Phospholipid changes in wild-type MCF-10A cells given a 1:2 versus a 1:1 omega-6/omega-3 fatty acid mix

Wild-type MCF-10A human mammary epithelial cells were supplemented with arachidonic acid (omega-6) together with EPA and DHA (omega-3). The omega-6/omega-3 ratio was either 1:2, a somewhat higher omega-3 and lower arachidonate dose, or 1:1, which serves as the reference. Whole-cell lipids were measured by reversed-phase LC-MS in negative ion mode.

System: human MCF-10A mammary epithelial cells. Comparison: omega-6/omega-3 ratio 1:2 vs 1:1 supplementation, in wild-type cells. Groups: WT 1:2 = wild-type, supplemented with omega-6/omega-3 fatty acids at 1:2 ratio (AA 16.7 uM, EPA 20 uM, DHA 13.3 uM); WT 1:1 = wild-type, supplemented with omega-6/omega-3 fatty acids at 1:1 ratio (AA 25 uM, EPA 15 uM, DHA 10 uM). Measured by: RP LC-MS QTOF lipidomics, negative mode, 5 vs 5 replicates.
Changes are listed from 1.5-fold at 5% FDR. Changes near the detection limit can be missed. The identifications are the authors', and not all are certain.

Of 34 compounds tested, 7 were higher and none lower in “WT 1:2” than in “WT 1:1”.

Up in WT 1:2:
PI 18:0_20:5: 2.1×, 5/5 agree; PI 16:0_20:5: 1.9×, 5/5 agree; PI 18:1_20:5: 1.8×, 5/5 agree; PE 18:0_20:5: 1.7×, 5/5 agree; PE O-18:1_20:5: 1.6×, 5/5 agree; PE 18:1_20:5: 1.5×, 5/5 agree; PE 16:0_20:5: 1.5×, 5/5 agree.

The species that increase are all EPA-containing PI and PE, which fits the larger EPA dose in the 1:2 mix. PG 20:4_22:6 falls to near the limit of detection, so the size of its decrease should not be taken literally.